## Homo sapiens Polyunsaturated fatty acid lipoxygenase ALOX15B (ALOX15B)

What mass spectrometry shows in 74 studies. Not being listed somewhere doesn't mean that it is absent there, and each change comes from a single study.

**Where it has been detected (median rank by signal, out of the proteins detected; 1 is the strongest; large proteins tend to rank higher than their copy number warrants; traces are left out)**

- prostate cancer organoids | #440 of 7100 (1 study)
- mature monocyte-derived dendritic cells (Homo sapiens with human herpesvirus 2) | #530 of 3800 (1 study)
- monocyte-derived mature dendritic cells (Homo sapiens with Human alphaherpesvirus 2) | #630 of 3900 (1 study)
- monocyte-derived mature dendritic cells | #650 of 3900 (1 study)
- mature monocyte-derived dendritic cells | #670 of 3800 (1 study)
- sperm | #670 of 3300 (8 studies, middle half 610 to 1000)
- mature monocyte-derived dendritic cells (Homo sapiens with human herpesvirus 1) | #840 of 3800 (1 study)
- gingival crevicular fluid (Homo sapiens with microbial community) | #700 of 2500 (1 study)
- monocyte-derived mature dendritic cells (Homo sapiens with Human alphaherpesvirus 1) | #880 of 3900 (1 study)
- semen | #520 of 1300 (2 studies, 480 to 560)
- skin | #880 of 2900 (9 studies, middle half 440 to 1400)
- BT-474 cells | #1300 of 5800 (4 studies, 1100 to 1400)
- epidermal keratinocytes | #570 of 1200 (1 study)
- skin dermal-epidermal junction | #520 of 920 (1 study)
- MCF10A cells | #1500 of 6300 (7 studies, 940 to 4300)
- MDA-MB-415 cells | #1300 of 4000 (1 study)
- craniopharyngioma | #1500 of 5300 (1 study)
- epidermis | #960 of 1900 (1 study)
- alveolar type 2 epithelial cells | #1200 of 2600 (1 study)
- melanoma | #1900 of 6100 (2 studies, 1100 to 2700)
- prostate | #1800 of 4700 (2 studies, 1700 to 1800)
- lung | #2300 of 7300 (4 studies, 2000 to 3900)
- limbal epithelial stem cells | #1800 of 4100 (1 study)
- bronchial epithelial cells (Homo sapiens with Severe acute respiratory syndrome coronavirus 2) | #2100 of 5400 (1 study)
- bronchial epithelial cells (Homo sapiens with Severe acute respiratory syndrome-related coronavirus) | #2100 of 5400 (1 study)
- bronchial epithelial cells | #2200 of 4600 (2 studies, 2100 to 2200)
- keratinocytes | #2300 of 4900 (1 study)
- epidermis of skin equivalent | #2000 of 3700 (1 study)
- skeletal muscle fibers | #1900 of 3200 (1 study)
- SK-BR-3 cells | #2600 of 5600 (1 study)
- pleura | #2600 of 5500 (1 study)
- skin organoid epidermis | #3000 of 7100 (1 study)
- stratum corneum | #2200 of 3500 (1 study)
- esophagus | #2600 of 4700 (2 studies, 1700 to 3500)
- monocyte-derived macrophages | #2800 of 5700 (3 studies, 2700 to 3900)
- breast | #3100 of 6600 (2 studies, 1700 to 4500)
- organotypic epidermis | #3200 of 6700 (1 study)
- thyroid gland | #2600 of 4000 (1 study)
- MDA-MB-468 cells | #3400 of 5600 (1 study)
- granulosa cells | #3400 of 5700 (1 study)
- T47D cells | #3600 of 5600 (1 study)
- liver spheroids | #3800 of 5900 (1 study)
- SUM159PT cells | #3700 of 5600 (1 study)
- cultured breast cell line | #4200 of 6900 (1 study)
- skin tumor | #4500 of 6500 (1 study)
- head and neck squamous cell carcinoma tumor | #6100 of 9200 (1 study)

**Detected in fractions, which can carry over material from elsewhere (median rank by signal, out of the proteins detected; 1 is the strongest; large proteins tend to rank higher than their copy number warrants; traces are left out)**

- seminal plasma, extracellular vesicles | #300 of 2200 (1 study)
- nasal epithelial cells, mucus | #1100 of 4000 (1 study)

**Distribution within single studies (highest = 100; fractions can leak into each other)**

- MCF10A cells 100, BT-549 cells 3, MDA-MB-231 cells 2

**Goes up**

- 20 µM E2 vs untreated — human BT474 breast cancer cells — 5.4-fold (n=4)
- trastuzumab-resistant vs parental — human BT-474 breast cancer cells — 2.3-fold
- lesional vs non-lesional skin of psoriasis patients — laser-microdissected inner epidermis (excluding stratum corneum) of human skin biopsies — 1.5-fold (n=8)
- day 2 vs day 0 of adipogenic induction, no inhibitor — human mesenchymal stem cells during induced adipogenic differentiation — 6.9-fold (n=3)

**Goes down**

- BT-549 triple-negative breast cancer cells vs non-tumorigenic MCF-10A cells — human BT-549 breast cancer cells vs human MCF-10A breast epithelial cells — 28-fold (n=9)
- lung tumor vs normal tumor-adjacent tissue — lung tissue of non-small cell lung cancer patients — 1.5-fold (n=25)
- squamous cell carcinoma vs adenocarcinoma — early-stage non-small cell lung cancer tumours — 1.4-fold (n=32)
- MDA-MB-231 triple-negative breast cancer cells vs non-tumorigenic MCF-10A cells — human MDA-MB-231 breast cancer cells vs human MCF-10A breast epithelial cells — 39-fold (n=9)

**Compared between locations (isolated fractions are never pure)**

- immune-enriched vs tumor-enriched cellular neighborhood — archival FFPE triple-negative breast cancer tissue, laser-microdissected cellular neighborhoods — quantified only in immune-enriched (n=4)
- cultured fibroblasts vs cultured keratinocytes — Homo sapiens — quantified only in keratinocytes (n=5)